Nucleoporin 210 (NUP210), Sus scrofa

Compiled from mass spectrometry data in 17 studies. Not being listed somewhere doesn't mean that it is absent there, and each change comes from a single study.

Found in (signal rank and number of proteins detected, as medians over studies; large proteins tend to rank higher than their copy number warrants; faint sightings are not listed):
- granulosa cells — no. 61 of 3700 (2 studies, 59 to 63)
- anterior pituitary cells — no. 120 of 6400 (1 study)
- peripheral blood mononuclear cells — no. 360 of 2800 (1 study)
- pancreatic ductal organoids — no. 1200 of 8300 (1 study)
- proximal colon — no. 830 of 3500 (1 study)
- cecum — no. 960 of 3500 (1 study)
- endometrium — no. 1600 of 5100 (1 study)
- airway leukocytes — no. 1300 of 2400 (1 study)
- IPEC-J2 cells (Sus scrofa with Salmonella enterica) — no. 1300 of 2100 (1 study)
- lung — no. 2200 of 6100 (1 study)
- distal colon — no. 1700 of 3200 (1 study)
- ileum — no. 1700 of 3300 (1 study)
- IPEC-J2 cells — no. 1400 of 2000 (1 study)
- liver — no. 2300 of 5600 (1 study)
- duodenum — no. 1900 of 3500 (1 study)
- lung — no. 2400 of 4600 (1 study)
- longissimus dorsi muscle — no. 2600 of 5100 (1 study)
- left atrium — no. 3000 of 5200 (1 study)
- pancreas — no. 3500 of 6500 (2 studies, 3100 to 3900)
- left ventricle — no. 3200 of 5000 (1 study)
- pituitary gland — no. 3700 of 6400 (1 study)